**Drosophila melanogaster His1:CG33807 (Histone H1)**

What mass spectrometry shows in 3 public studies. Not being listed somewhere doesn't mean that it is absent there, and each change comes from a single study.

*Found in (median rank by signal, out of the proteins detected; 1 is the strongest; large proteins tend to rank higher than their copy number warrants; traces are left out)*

- male accessory gland; no. 170 of 1500 (1 study)
- female reproductive tract; no. 450 of 1700 (1 study)
- whole body; no. 1100 of 3100 (1 study)

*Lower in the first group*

- salm knockdown vs wild type — indirect flight muscles of adult Drosophila melanogaster — 1.8× (n=2)

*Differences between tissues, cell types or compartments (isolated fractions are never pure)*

- jump muscle vs flight muscle — Drosophila melanogaster — 2× higher (n=2)